# Arabidopsis thaliana SUMO-activating enzyme subunit 1A (SAE1A)

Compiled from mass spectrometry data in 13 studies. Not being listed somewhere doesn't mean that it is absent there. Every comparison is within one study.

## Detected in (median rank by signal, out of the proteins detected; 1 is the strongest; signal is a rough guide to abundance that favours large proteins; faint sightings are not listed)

- root  rank 3200 of 7100 (4 studies, 2800 to 3600)
- cultured cells  rank 3200 of 5100 (2 studies, 2400 to 3900)
- seedling  rank 3600 of 6100 (3 studies, 3100 to 3700)
- cell suspension culture  rank 3300 of 4800 (1 study)

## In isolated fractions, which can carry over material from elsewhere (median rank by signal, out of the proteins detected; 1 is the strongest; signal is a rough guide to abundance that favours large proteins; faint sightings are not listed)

- cell suspension culture, soluble fraction  rank 1400 of 6000 (1 study)

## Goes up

- pNHP2 line vs wild type [leaves of 28-day-old Arabidopsis thaliana plants]: 2.2-fold (n=3)
- carbon starvation vs control with carbon [Arabidopsis thaliana Col-0 plants]: 1.6-fold (n=4)

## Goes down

- carbon starvation vs control with carbon, in atg8 nine-gene mutant [Arabidopsis thaliana plants]: 1.9-fold (n=4)